Acadvl (Very long-chain specific acyl-CoA dehydrogenase, mitochondrial) in Rattus norvegicus

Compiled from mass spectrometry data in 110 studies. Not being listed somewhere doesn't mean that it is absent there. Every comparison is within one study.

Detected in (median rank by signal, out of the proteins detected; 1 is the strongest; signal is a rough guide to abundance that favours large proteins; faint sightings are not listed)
- left ventricle  no. 26 of 5400 (1 study)
- heart ventricle  no. 35 of 2100 (1 study)
- right ventricle  no. 46 of 3200 (2 studies, 29 to 63)
- left atrium  no. 70 of 5600 (1 study)
- right atrium  no. 72 of 5700 (1 study)
- heart left ventricle  no. 73 of 3000 (6 studies, 35 to 130)
- heart  no. 70 of 2100 (14 studies, middle half 54 to 120)
- cardiomyocytes  no. 170 of 3500 (4 studies, 92 to 450)
- liver  no. 180 of 3300 (13 studies, middle half 140 to 300)
- cardiomyocyte-neuron co-culture  no. 170 of 2500 (1 study)
- kidney tubules  no. 270 of 5900 (1 study)
- liver microtissues  no. 110 of 880 (1 study)
- R28 cells  no. 280 of 4200 (1 study)
- glomerulus  no. 350 of 6200 (1 study)
- muscle  no. 170 of 1400 (1 study)
- plantaris muscle  no. 160 of 1100 (1 study)
- neurointermediate lobe of pituitary  no. 420 of 7400 (2 studies, 300 to 530)
- INS-1 cells  no. 340 of 5000 (1 study)
- gastrocnemius muscle  no. 99 of 400 (1 study)
- skeletal muscle  no. 280 of 2600 (2 studies, 160 to 390)
- atrial cardiomyocytes  no. 370 of 4400 (1 study)
- kidney  no. 360 of 4000 (6 studies, 310 to 600)
- tibialis anterior muscle  no. 160 of 640 (1 study)
- cochlea  no. 280 of 2000 (1 study)
- primary hepatocytes  no. 330 of 2200 (1 study)
- INS-1E cells  no. 660 of 6300 (2 studies, 300 to 1000)
- submandibular gland  no. 610 of 4700 (1 study)
- Sertoli cells  no. 630 of 4400 (1 study)
- INS-1 832/13 cells  no. 580 of 3200 (1 study)
- cardiac fibroblasts  no. 560 of 2800 (1 study)
- trigeminal ganglion  no. 790 of 4800 (1 study)
- lateral septum  no. 700 of 3800 (1 study)
- prostate  no. 740 of 3900 (1 study)
- biotube graft  no. 500 of 1600 (1 study)
- cerebellar white matter  no. 900 of 4900 (1 study)
- lung  no. 980 of 5100 (3 studies, 940 to 1600)
- thymus  no. 900 of 3800 (1 study)
- colon  no. 640 of 1800 (1 study)
- spermatocytes  no. 1000 of 4300 (1 study)
- NR8383 macrophages  no. 580 of 1300 (1 study)
- NR8383 cells  no. 980 of 3700 (2 studies, 620 to 1300)
- cerebellum molecular layer  no. 1200 of 5100 (1 study)
- frontal cortex  no. 1300 of 5800 (2 studies, 1100 to 1400)
- oligodendrocyte precursor cells  no. 980 of 3400 (1 study)
- RCS cells  no. 980 of 3400 (1 study)
- astrocytes  no. 1000 of 3700 (1 study)
- bone marrow mesenchymal stromal cells  no. 1500 of 7300 (1 study)
- cultured neuronal cells  no. 1400 of 6300 (1 study)
- hippocampus  no. 1200 of 4400 (9 studies, middle half 1100 to 1500)
- spinal cord  no. 1400 of 5500 (4 studies, 1000 to 1700)
- spermatids  no. 1200 of 4200 (1 study)
- C6 cells  no. 710 of 1300 (1 study)
- ependymal cells  no. 680 of 1100 (1 study)
- ovary  no. 1100 of 2400 (1 study)
- medial prefrontal cortex  no. 1500 of 4500 (1 study)
- primitive heart tube  no. 1800 of 7100 (1 study)
- testis  no. 1300 of 3000 (4 studies, 950 to 2500)
- spleen  no. 1200 of 2600 (1 study)
- spinal dorsal horn  no. 1000 of 1700 (1 study)
- neocortex  no. 1400 of 3300 (1 study)
- medial amygdala  no. 1700 of 4500 (1 study)
- brain  no. 1500 of 3200 (7 studies, 970 to 1900)
- nucleus accumbens  no. 2100 of 5900 (2 studies, 1100 to 3000)
- cortical neurons  no. 1900 of 4700 (1 study)
- visual cortex  no. 1300 of 1900 (1 study)
- cerebral cortex  no. 1900 of 3900 (1 study)
- PC12 cells  no. 2200 of 3600 (1 study)
- heart primordium  no. 3300 of 7200 (1 study)

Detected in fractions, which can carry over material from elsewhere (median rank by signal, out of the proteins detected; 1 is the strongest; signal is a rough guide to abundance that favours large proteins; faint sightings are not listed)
- right ventricle, mitochondria  no. 19 of 2500 (1 study)
- heart, mitochondria  no. 16 of 790 (1 study)
- kidney, mitochondria  no. 49 of 810 (1 study)
- INS-1E cells, membranes  no. 530 of 9300 (1 study)
- outer renal cortex, depleted of abundant proteins  no. 220 of 1500 (1 study)
- juxtamedullary renal cortex, depleted of abundant proteins  no. 230 of 1500 (1 study)
- cardiomyocytes, membranes and myofilaments  no. 310 of 1500 (1 study)
- frontal cortex, synaptosomes  no. 910 of 6700 (1 study)
- hippocampus, synaptoneurosomes  no. 940 of 3800 (1 study)
- liver, microsomes  no. 1300 of 5400 (1 study)
- INS-1E cells, nucleus  no. 2100 of 9300 (1 study)

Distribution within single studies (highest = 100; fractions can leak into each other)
- left ventricle 100, right ventricle 95, right atrium 28, left atrium 28
- heart 100, skeletal muscle 52, liver 30, kidney 19, down to spleen 2
- skeletal muscle 100, kidney 70, lung 16, testis 8
- liver 100, kidney 85, brain 24, testis 18
- fractions of INS-1E cells: membranes 100, whole 50, nucleus 22

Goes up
- 3 days of differentiation vs undifferentiated myoblasts — membrane-enriched fraction of rat L6 myoblast cell line differentiated into myotubes — 1.4-fold (n=3)
- 7-day myotubes vs undifferentiated myoblasts — membrane-enriched fraction of rat L6 myoblast cell line differentiated into myotubes — 2-fold (n=3)

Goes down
- myocardial infarction vs sham operation, 15 days after operation — heart tissue of rats — 1.6-fold (n=3)
- 15 days vs day of myocardial infarction, untreated — heart tissue of rats — 1.8-fold (n=3)
- Tbx18 transduction vs GFP transduction — neonatal rat ventricular myocytes in culture — 1.3-fold (n=5)

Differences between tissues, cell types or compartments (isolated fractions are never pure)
- brain vs liver — Rattus norvegicus — 4.2-fold lower (n=3)
- cardiac fibroblasts vs cardiomyocytes — Rattus norvegicus — 4.1-fold lower (n=3)
- membrane fraction vs total lysate — Rattus norvegicus INS-1E cells — 1.7-fold higher (n=3)
- nucleus vs total lysate — Rattus norvegicus INS-1E cells — 2.3-fold lower (n=3)
- kidney vs lung — Rattus norvegicus — 6.5-fold higher (n=8, technical repeats)
- left atrium vs left ventricle — heart tissue of rats — 3.5-fold lower (n=3)
- liver vs brain — Rattus norvegicus — 9.1-fold higher (n=8, technical repeats)
- lung vs kidney — Rattus norvegicus — 4.8-fold lower (n=4)
- skeletal muscle vs liver, both fresh frozen — Rattus norvegicus — 2-fold higher (n=4)
- right atrium vs right ventricle — heart tissue of rats — 3.3-fold lower (n=3)
- testis vs liver, both fresh frozen — Rattus norvegicus — 12-fold lower (n=4)
- testis vs kidney — Rattus norvegicus — 8.1-fold lower (n=4)
- testis vs liver — Rattus norvegicus — 4.6-fold lower (n=3)